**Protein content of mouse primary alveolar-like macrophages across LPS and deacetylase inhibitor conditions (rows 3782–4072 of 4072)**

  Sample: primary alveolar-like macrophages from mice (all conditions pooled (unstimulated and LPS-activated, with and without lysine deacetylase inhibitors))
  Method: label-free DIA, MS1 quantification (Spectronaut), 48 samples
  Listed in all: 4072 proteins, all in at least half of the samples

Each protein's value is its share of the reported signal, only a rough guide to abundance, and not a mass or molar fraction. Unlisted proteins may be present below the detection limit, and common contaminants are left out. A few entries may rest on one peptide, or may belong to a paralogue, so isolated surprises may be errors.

| rank | gene | protein | share (ppm) |
| --- | --- | --- | --- |
| 3782 | Pter | N-acetyltaurine hydrolase | 11 |
| 3783 | Mis18a | Protein Mis18-alpha | 11 |
| 3784 | Sptlc1 | Serine palmitoyltransferase 1 | 11 |
| 3785 | Kdm1a | Lysine-specific histone demethylase 1A | 11 |
| 3786 | Clip2 | CAP-Gly domain-containing linker protein 2 | 11 |
| 3787 | Rnf7 | RING-box protein 2 | 11 |
| 3788 | Dhx36 | ATP-dependent DNA/RNA helicase DHX36 | 11 |
| 3789 | Strn4 | Striatin-4 | 11 |
| 3790 | Rad9a | Cell cycle checkpoint control protein RAD9A | 11 |
| 3791 | Scfd2 | Sec1 family domain-containing protein 2 | 11 |
| 3792 | Tysnd1 | Peroxisomal leader peptide-processing protease | 11 |
| 3793 | Thoc6 | THO complex subunit 6 homolog | 11 |
| 3794 | Agpat1 | 1-acyl-sn-glycerol-3-phosphate acyltransferase alpha | 11 |
| 3795 | Cpne8 | Copine-8 | 11 |
| 3796 | Mplkip | M-phase-specific PLK1-interacting protein | 11 |
| 3797 | Uri1 | Unconventional prefoldin RPB5 interactor | 11 |
| 3798 | Cr1l | Complement component receptor 1-like protein | 11 |
| 3799 | Bak1 | Bcl-2 homologous antagonist/killer | 11 |
| 3800 | Vrk3 | Serine/threonine-protein kinase VRK3 | 11 |
| 3801 | Traf2 | TNF receptor-associated factor 2 | 11 |
| 3802 | Phf6 | PHD finger protein 6 | 11 |
| 3803 | Card19 | Caspase recruitment domain-containing protein 19 | 11 |
| 3804 | Vkorc1l1 | Vitamin K epoxide reductase complex subunit 1-like protein 1 | 11 |
| 3805 | Dnajc10 | DnaJ homolog subfamily C member 10 | 11 |
| 3806 | Enoph1 | Enolase-phosphatase E1 | 10 |
| 3807 | Cenpe | Centromere-associated protein E | 10 |
| 3808 | Adhfe1 | Hydroxyacid-oxoacid transhydrogenase, mitochondrial | 10 |
| 3809 | Pi4k2a | Phosphatidylinositol 4-kinase type 2-alpha | 10 |
| 3810 | Fhip2a | FHF complex subunit HOOK interacting protein 2A | 10 |
| 3811 | Cstf3 | Cleavage stimulation factor subunit 3 | 10 |
| 3812 | Tmem168 | Transmembrane protein 168 | 10 |
| 3813 | Samd9l | Sterile alpha motif domain-containing protein 9-like | 10 |
| 3814 | Kiaa0513 | Uncharacterized protein KIAA0513 | 10 |
| 3815 | Me1 | NADP-dependent malic enzyme | 10 |
| 3816 | Ppie | Peptidyl-prolyl cis-trans isomerase E | 10 |
| 3817 | Sntb2 | Beta-2-syntrophin | 10 |
| 3818 | Gngt2 | Guanine nucleotide-binding protein G(I)/G(S)/G(O) subunit gamma-T2 | 10 |
| 3819 | IntS13 | Integrator complex subunit 13 | 10 |
| 3820 | Vps53 | Vacuolar protein sorting-associated protein 53 homolog | 10 |
| 3821 | Tbrg4 | FAST kinase domain-containing protein 4 | 10 |
| 3822 | Runx2/Runx3 | Runt-related transcription factor 2 | 10 |
| 3823 | Aurka | Aurora kinase A | 10 |
| 3824 | Mepce | 7SK snRNA methylphosphate capping enzyme | 9.9 |
| 3825 | Dnaaf5 | Dynein axonemal assembly factor 5 | 9.9 |
| 3826 | Lsm14b | Protein LSM14 homolog B | 9.9 |
| 3827 | Chtf18 | Chromosome transmission fidelity protein 18 homolog | 9.8 |
| 3828 | Gcfc2 | Intron Large complex component GCFC2 | 9.8 |
| 3829 | Grpel2 | GrpE protein homolog 2, mitochondrial | 9.7 |
| 3830 | Lrch4 | Leucine-rich repeat and calponin homology domain-containing protein 4 | 9.7 |
| 3831 | Mpp7 | MAGUK p55 subfamily member 7 | 9.7 |
| 3832 | Eif1ad | Probable RNA-binding protein EIF1AD | 9.7 |
| 3833 | Bub1b | Mitotic checkpoint serine/threonine-protein kinase BUB1 beta | 9.6 |
| 3834 | Supt20h | Transcription factor SPT20 homolog | 9.6 |
| 3835 | Stard4 | StAR-related lipid transfer protein 4 | 9.6 |
| 3836 | H2-Ab1 | H-2 class II histocompatibility antigen, A beta chain | 9.6 |
| 3837 | Mrps21 | Small ribosomal subunit protein bS21m | 9.5 |
| 3838 | Tbl3 | Transducin beta-like protein 3 | 9.5 |
| 3839 | Carhsp1 | Calcium-regulated heat stable protein 1 | 9.5 |
| 3840 | Ndufa1 | NADH dehydrogenase [ubiquinone] 1 alpha subcomplex subunit 1 | 9.4 |
| 3841 | Mgat2 | Alpha-1,6-mannosyl-glycoprotein 2-beta-N-acetylglucosaminyltransferase | 9.4 |
| 3842 | Dcaf8 | DDB1- and CUL4-associated factor 8 | 9.4 |
| 3843 | Nipsnap2 | Protein NipSnap homolog 2 | 9.3 |
| 3844 | Vipas39 | Spermatogenesis-defective protein 39 homolog | 9.3 |
| 3845 | Cript | Cysteine-rich PDZ-binding protein | 9.3 |
| 3846 | Polr2j | DNA-directed RNA polymerase II subunit RPB11 | 9.2 |
| 3847 | Sec11a | Signal peptidase complex catalytic subunit SEC11A | 9.2 |
| 3848 | Atp6ap2 | Renin receptor | 9.2 |
| 3849 | Ap1s1 | AP-1 complex subunit sigma-1A | 9.1 |
| 3850 | Jtb | Protein JTB | 9.1 |
| 3851 | Yaf2 | YY1-associated factor 2 | 9.1 |
| 3852 | Pals2 | Protein PALS2 | 9.1 |
| 3853 | Bcl2a1 | Bcl-2-related protein A1 | 9.1 |
| 3854 | Slbp | Histone RNA hairpin-binding protein | 9 |
| 3855 | Ctcf | Transcriptional repressor CTCF | 9 |
| 3856 | Hells | Lymphocyte-specific helicase | 9 |
| 3857 | Irf2bp1 | Interferon regulatory factor 2-binding protein 1 | 8.9 |
| 3858 | Arl14ep | ARL14 effector protein | 8.9 |
| 3859 | Cers6 | Ceramide synthase 6 | 8.9 |
| 3860 | Fbxl8 | F-box/LRR-repeat protein 8 | 8.8 |
| 3861 | Dcaf10 | DDB1- and CUL4-associated factor 10 | 8.8 |
| 3862 | Spc25 | Kinetochore protein Spc25 | 8.8 |
| 3863 | Camk1 | Calcium/calmodulin-dependent protein kinase type 1 | 8.8 |
| 3864 | Edem3 | ER degradation-enhancing alpha-mannosidase-like protein 3 | 8.7 |
| 3865 | Gemin6 | Gem-associated protein 6 | 8.7 |
| 3866 | Gla | Alpha-galactosidase A | 8.7 |
| 3867 | Dcp1a | mRNA-decapping enzyme 1A | 8.7 |
| 3868 | Ifrd1 | Interferon-related developmental regulator 1 | 8.7 |
| 3869 | Gjb1 | Gap junction beta-1 protein | 8.6 |
| 3870 | Cd200r1l | Cell surface glycoprotein CD200 receptor 2 | 8.6 |
| 3871 | Taok1 | Serine/threonine-protein kinase TAO1 | 8.6 |
| 3872 | Xab2 | Pre-mRNA-splicing factor SYF1 | 8.6 |
| 3873 | Atf7ip | Activating transcription factor 7-interacting protein 1 | 8.6 |
| 3874 | Itga1 | Integrin alpha-1 | 8.5 |
| 3875 | Gnl2 | Nucleolar GTP-binding protein 2 | 8.5 |
| 3876 | Epb41 | Protein 4.1 | 8.5 |
| 3877 | Rftn1 | Raftlin | 8.5 |
| 3878 | Gabarapl2 | Gamma-aminobutyric acid receptor-associated protein-like 2 | 8.4 |
| 3879 | Cdc23 | Cell division cycle protein 23 homolog | 8.4 |
| 3880 | Filip1l | Filamin A-interacting protein 1-like | 8.4 |
| 3881 | Ppa2 | Inorganic pyrophosphatase 2, mitochondrial | 8.4 |
| 3882 | Ilvbl | 2-hydroxyacyl-CoA lyase 2 | 8.4 |
| 3883 | Aff4 | AF4/FMR2 family member 4 | 8.3 |
| 3884 | Taf6 | Transcription initiation factor TFIID subunit 6 | 8.3 |
| 3885 | Ehhadh | Peroxisomal bifunctional enzyme | 8.3 |
| 3886 | Glrx2 | Glutaredoxin-2, mitochondrial | 8.3 |
| 3887 | Tnfrsf1b | Tumor necrosis factor receptor superfamily member 1B | 8.2 |
| 3888 | Cab39 | Calcium-binding protein 39 | 8.2 |
| 3889 | Engase | Cytosolic endo-beta-N-acetylglucosaminidase | 8.2 |
| 3890 | Minpp1 | Multiple inositol polyphosphate phosphatase 1 | 8.1 |
| 3891 | C9orf72 | Guanine nucleotide exchange factor C9orf72 homolog | 8 |
| 3892 | Mtfr2 | Mitochondrial fission regulator 2 | 8 |
| 3893 | Ckap2 | Cytoskeleton-associated protein 2 | 7.9 |
| 3894 | Oasl1 | 2'-5'-oligoadenylate synthase-like protein 1 | 7.9 |
| 3895 | Them6 | Protein THEM6 | 7.9 |
| 3896 | Rffl | E3 ubiquitin-protein ligase rififylin | 7.8 |
| 3897 | Mical3 | [F-actin]-monooxygenase MICAL3 | 7.8 |
| 3898 | Usp47 | Ubiquitin carboxyl-terminal hydrolase 47 | 7.8 |
| 3899 | Smarca2 | SWI/SNF-related matrix-associated actin-dependent regulator of chromatin subfamily A member 2 | 7.8 |
| 3900 | Retreg1 | Reticulophagy regulator 1 | 7.7 |
| 3901 | Spast | Spastin | 7.6 |
| 3902 | Cstf2t | Cleavage stimulation factor subunit 2 tau variant | 7.6 |
| 3903 | Arih2 | E3 ubiquitin-protein ligase ARIH2 | 7.6 |
| 3904 | Espl1 | Separin | 7.5 |
| 3905 | Map6 | Microtubule-associated protein 6 | 7.4 |
| 3906 | Gnpnat1 | Glucosamine 6-phosphate N-acetyltransferase | 7.4 |
| 3907 | Rgcc | Regulator of cell cycle RGCC | 7.4 |
| 3908 | Csf1r | Macrophage colony-stimulating factor 1 receptor | 7.3 |
| 3909 | Tyrobp | TYRO protein tyrosine kinase-binding protein | 7.3 |
| 3910 | Polr2m | DNA-directed RNA polymerase II subunit GRINL1A | 7.3 |
| 3911 | Znf511 | Zinc finger protein 511 | 7.3 |
| 3912 | Znf516 | Zinc finger protein 516 | 7.2 |
| 3913 | Oxsm | 3-oxoacyl-[acyl-carrier-protein] synthase, mitochondrial | 7.2 |
| 3914 | Top2b | DNA topoisomerase 2-beta | 7.2 |
| 3915 | Metap2 | Methionine aminopeptidase 2 | 7.1 |
| 3916 | Tor1b | Torsin-1B | 7 |
| 3917 | Clec7a | C-type lectin domain family 7 member A | 6.9 |
| 3918 | Ndc80 | Kinetochore protein NDC80 homolog | 6.9 |
| 3919 | Lyrm7 | Complex III assembly factor LYRM7 | 6.9 |
| 3920 | Ly6a | Lymphocyte antigen 6A-2/6E-1 | 6.9 |
| 3921 | Rab4b | Ras-related protein Rab-4B | 6.9 |
| 3922 | Tp53rkb | EKC/KEOPS complex subunit Tp53rkb | 6.9 |
| 3923 | Nxt2/Nxt1 | NTF2-related export protein 2 | 6.9 |
| 3924 | Spsb2 | SPRY domain-containing SOCS box protein 2 | 6.9 |
| 3925 | Bcl2l13 | Bcl-2-like protein 13 | 6.9 |
| 3926 | DSCC1 | Sister chromatid cohesion protein DCC1 | 6.8 |
| 3927 | Cfap298 | Cilia- and flagella-associated protein 298 | 6.7 |
| 3928 | Snrpb2 | U2 small nuclear ribonucleoprotein B'' | 6.7 |
| 3929 | Frmd4a | FERM domain-containing protein 4A | 6.7 |
| 3930 | Nkiras2 | NF-kappa-B inhibitor-interacting Ras-like protein 2 | 6.7 |
| 3931 | Setd3 | Actin-histidine N-methyltransferase | 6.7 |
| 3932 | Dmxl2 | DmX-like protein 2 | 6.6 |
| 3933 | Las1l | Ribosomal biogenesis protein LAS1L | 6.6 |
| 3934 | Zeb2 | Zinc finger E-box-binding homeobox 2 | 6.6 |
| 3935 | Daglb | Diacylglycerol lipase-beta | 6.6 |
| 3936 | Clcn7 | H(+)/Cl(-) exchange transporter 7 | 6.6 |
| 3937 | Arhgef40 | Rho guanine nucleotide exchange factor 40 | 6.5 |
| 3938 | Ctr9 | RNA polymerase-associated protein CTR9 homolog | 6.4 |
| 3939 | Akr1c13 | Aldo-keto reductase family 1 member C13 | 6.4 |
| 3940 | Fam114a1 | Protein Noxp20 | 6.4 |
| 3941 | Cd47 | Leukocyte surface antigen CD47 | 6.4 |
| 3942 | Ears2 | Nondiscriminating glutamyl-tRNA synthetase EARS2, mitochondrial | 6.3 |
| 3943 | Dennd1b | DENN domain-containing protein 1B | 6.3 |
| 3944 | Ppfia3/Ppfia2 | Liprin-alpha-3 | 6.3 |
| 3945 | Tle3 | Transducin-like enhancer protein 3 | 6.3 |
| 3946 | Dpcd | Protein DPCD | 6.1 |
| 3947 | Zfand2b | AN1-type zinc finger protein 2B | 6.1 |
| 3948 | Trim21 | E3 ubiquitin-protein ligase TRIM21 | 6.1 |
| 3949 | Nif3l1 | NIF3-like protein 1 | 6 |
| 3950 | Wdr7 | WD repeat-containing protein 7 | 6 |
| 3951 | Fech | Ferrochelatase, mitochondrial | 6 |
| 3952 | Cnot10 | CCR4-NOT transcription complex subunit 10 | 6 |
| 3953 | Sccpdh | Saccharopine dehydrogenase-like oxidoreductase | 6 |
| 3954 | Diablo | Diablo IAP-binding mitochondrial protein | 5.9 |
| 3955 | Tut1 | Speckle targeted PIP5K1A-regulated poly(A) polymerase | 5.9 |
| 3956 | Fcgrt | IgG receptor FcRn large subunit p51 | 5.9 |
| 3957 | Tsc1 | Hamartin | 5.9 |
| 3958 | Nup188 | Nucleoporin NUP188 | 5.9 |
| 3959 | Exosc3 | Exosome complex component RRP40 | 5.9 |
| 3960 | Arap3 | Arf-GAP with Rho-GAP domain, ANK repeat and PH domain-containing protein 3 | 5.8 |
| 3961 | Ifit1 | Antiviral innate immune response effector IFIT1 | 5.8 |
| 3962 | Chid1 | Chitinase domain-containing protein 1 | 5.8 |
| 3963 | Sel1l | Protein sel-1 homolog 1 | 5.7 |
| 3964 | Lrp10 | Low-density lipoprotein receptor-related protein 10 | 5.7 |
| 3965 | Pop4 | Ribonuclease P protein subunit p29 | 5.7 |
| 3966 | Hdac6 | Protein deacetylase HDAC6 | 5.7 |
| 3967 | Lrrc75a | Leucine-rich repeat-containing protein 75A | 5.7 |
| 3968 | Dnajc17 | DnaJ homolog subfamily C member 17 | 5.7 |
| 3969 | Cdca2 | Cell division cycle-associated protein 2 | 5.7 |
| 3970 | Mrps9 | Small ribosomal subunit protein uS9m | 5.6 |
| 3971 | Rc3h1 | Roquin-1 | 5.6 |
| 3972 | Mlh1 | DNA mismatch repair protein Mlh1 | 5.5 |
| 3973 | Icam2 | Intercellular adhesion molecule 2 | 5.5 |
| 3974 | Zfyve26 | Zinc finger FYVE domain-containing protein 26 | 5.5 |
| 3975 | Rif1 | Telomere-associated protein RIF1 | 5.5 |
| 3976 | Atg4b | Cysteine protease ATG4B | 5.4 |
| 3977 | Tmem258 | Dolichyl-diphosphooligosaccharide--protein glycosyltransferase subunit TMEM258 | 5.2 |
| 3978 | Tulp3 | Tubby-related protein 3 | 5.2 |
| 3979 | Dusp23 | Dual specificity protein phosphatase 23 | 5.2 |
| 3980 | Ear3 | Eosinophil cationic-type ribonuclease 3 | 5.1 |
| 3981 | Camkk2 | Calcium/calmodulin-dependent protein kinase kinase 2 | 5.1 |
| 3982 | Cdk19 | Cyclin-dependent kinase 19 | 5.1 |
| 3983 | Gbp1 | Guanylate-binding protein 1 | 5 |
| 3984 | Bag4 | BAG family molecular chaperone regulator 4 | 5 |
| 3985 | Papola/Papolb | Poly(A) polymerase alpha | 4.9 |
| 3986 | Tlr7 | Toll-like receptor 7 | 4.9 |
| 3987 | Fiz1 | Flt3-interacting zinc finger protein 1 | 4.8 |
| 3988 | Hmgcr | 3-hydroxy-3-methylglutaryl-coenzyme A reductase | 4.8 |
| 3989 | Dcun1d3 | DCN1-like protein 3 | 4.8 |
| 3990 | Cemip2 | Cell surface hyaluronidase | 4.8 |
| 3991 | Ndufaf5 | Arginine-hydroxylase NDUFAF5, mitochondrial | 4.6 |
| 3992 | Eif1b | Eukaryotic translation initiation factor 1b | 4.6 |
| 3993 | Ptges2 | Prostaglandin E synthase 2 | 4.6 |
| 3994 | Dph2 | 2-(3-amino-3-carboxypropyl)histidine synthase subunit 2 | 4.6 |
| 3995 | Uvrag | UV radiation resistance-associated protein | 4.6 |
| 3996 | Prl7c1 | Prolactin-7C1 | 4.4 |
| 3997 | Trip13 | Pachytene checkpoint protein 2 homolog | 4.4 |
| 3998 | Tubgcp3 | Gamma-tubulin complex component 3 | 4.3 |
| 3999 | Fam111a | Serine protease FAM111A | 4.3 |
| 4000 | Rmdn3 | Regulator of microtubule dynamics protein 3 | 4.3 |
| 4001 | Mocs2 | Molybdopterin synthase sulfur carrier subunit | 4.2 |
| 4002 | Rbm47 | RNA-binding protein 47 | 4.2 |
| 4003 | Scoc | Short coiled-coil protein | 4.2 |
| 4004 | Carnmt1 | Carnosine N-methyltransferase | 4.2 |
| 4005 | Cebpe | CCAAT/enhancer-binding protein epsilon | 4.2 |
| 4006 | Setd1a | Histone-lysine N-methyltransferase SETD1A | 4.1 |
| 4007 | Rit1 | GTP-binding protein Rit1 | 4.1 |
| 4008 | Chchd5 | Coiled-coil-helix-coiled-coil-helix domain-containing protein 5 | 4.1 |
| 4009 | Abcf3 | ATP-binding cassette sub-family F member 3 | 4.1 |
| 4010 | Inf2 | Inverted formin-2 | 4 |
| 4011 | Coq8b | Atypical kinase COQ8B, mitochondrial | 4 |
| 4012 | Znf609 | Zinc finger protein 609 | 4 |
| 4013 | Pi4k2b | Phosphatidylinositol 4-kinase type 2-beta | 3.9 |
| 4014 | Stk17b | Serine/threonine-protein kinase 17B | 3.9 |
| 4015 | Micu2 | Calcium uptake protein 2, mitochondrial | 3.8 |
| 4016 | Adarb1 | Double-stranded RNA-specific editase 1 | 3.8 |
| 4017 | Q5XFZ0 | UPF0711 protein C18orf21 homolog | 3.8 |
| 4018 | Tmx4 | Thioredoxin-related transmembrane protein 4 | 3.8 |
| 4019 | Ascc2 | Activating signal cointegrator 1 complex subunit 2 | 3.7 |
| 4020 | Cyfip2 | Cytoplasmic FMR1-interacting protein 2 | 3.7 |
| 4021 | Fam20c | Extracellular serine/threonine protein kinase FAM20C | 3.5 |
| 4022 | Als2cl | ALS2 C-terminal-like protein | 3.5 |
| 4023 | Wdfy3 | WD repeat and FYVE domain-containing protein 3 | 3.5 |
| 4024 | Smg5 | Nonsense-mediated mRNA decay factor SMG5 | 3.5 |
| 4025 | Grap2 | GRB2-related adaptor protein 2 | 3.5 |
| 4026 | Fam135b | Protein FAM135B | 3.4 |
| 4027 | Tppp3 | Tubulin polymerization-promoting protein family member 3 | 3.4 |
| 4028 | Optn | Optineurin | 3.4 |
| 4029 | Map4k2 | Mitogen-activated protein kinase kinase kinase kinase 2 | 3.4 |
| 4030 | Pik3c3 | Phosphatidylinositol 3-kinase catalytic subunit type 3 | 3.4 |
| 4031 | Cip2a | Protein CIP2A | 3.3 |
| 4032 | Kctd21/Kctd1 | BTB/POZ domain-containing protein KCTD21 | 3.3 |
| 4033 | Q8K207 | Uncharacterized protein C1orf21 homolog | 3.3 |
| 4034 | Prpsap2 | Phosphoribosyl pyrophosphate synthase-associated protein 2 | 3.2 |
| 4035 | Clptm1l | Lipid scramblase CLPTM1L | 3.2 |
| 4036 | Cactin | Splicing factor Cactin | 3.1 |
| 4037 | Ess2 | Splicing factor ESS-2 homolog | 3.1 |
| 4038 | Cwf19l1 | CWF19-like protein 1 | 3.1 |
| 4039 | Derpc | Decreased expression in renal and prostate cancer protein | 3.1 |
| 4040 | Lyst | Lysosomal-trafficking regulator | 3 |
| 4041 | Cdk6 | Cyclin-dependent kinase 6 | 2.9 |
| 4042 | Ssh3 | Protein phosphatase Slingshot homolog 3 | 2.7 |
| 4043 | Trappc5 | Trafficking protein particle complex subunit 5 | 2.7 |
| 4044 | Anpep | Aminopeptidase N | 2.7 |
| 4045 | Pip4p2 | Type 2 phosphatidylinositol 4,5-bisphosphate 4-phosphatase | 2.7 |
| 4046 | Gnaq | Guanine nucleotide-binding protein G(q) subunit alpha | 2.6 |
| 4047 | Rai1 | Retinoic acid-induced protein 1 | 2.6 |
| 4048 | Ttk | Dual specificity protein kinase TTK | 2.6 |
| 4049 | Sord | Sorbitol dehydrogenase | 2.5 |
| 4050 | Sgf29 | SAGA-associated factor 29 | 2.4 |
| 4051 | Sephs2 | Selenide, water dikinase 2 | 2.4 |
| 4052 | Lemd3 | Inner nuclear membrane protein Man1 | 2.4 |
| 4053 | Homer1 | Homer protein homolog 1 | 2.3 |
| 4054 | Dynlt1 | Dynein light chain Tctex-type 1 | 2.2 |
| 4055 | Tubgcp2 | Gamma-tubulin complex component 2 | 2.2 |
| 4056 | Abhd4 | (Lyso)-N-acylphosphatidylethanolamine lipase | 2.1 |
| 4057 | Ppp2r5a | Serine/threonine-protein phosphatase 2A 56 kDa regulatory subunit alpha isoform | 2 |
| 4058 | Rnf149 | E3 ubiquitin-protein ligase RNF149 | 1.9 |
| 4059 | Bcor | BCL-6 corepressor | 1.8 |
| 4060 | Aars2 | Alanine--tRNA ligase, mitochondrial | 1.8 |
| 4061 | Sema4a | Semaphorin-4A | 1.7 |
| 4062 | Q8K039 | Uncharacterized protein KIAA1143 homolog | 1.6 |
| 4063 | Tmem259 | Membralin | 1.6 |
| 4064 | Gemin8 | Gem-associated protein 8 | 1.4 |
| 4065 | Actn2 | Alpha-actinin-2 | 1.4 |
| 4066 | Urod | Uroporphyrinogen decarboxylase | 1.4 |
| 4067 | Cep250 | Centrosome-associated protein CEP250 | 1.2 |
| 4068 | Tor2a | Prosalusin | 1.1 |
| 4069 | Mdp1 | Magnesium-dependent phosphatase 1 | 0.96 |
| 4070 | Spire1 | Protein spire homolog 1 | 0.92 |
| 4071 | Med22 | Mediator of RNA polymerase II transcription subunit 22 | 0.9 |
| 4072 | Slc36a1 | Proton-coupled amino acid transporter 1 | 0.45 |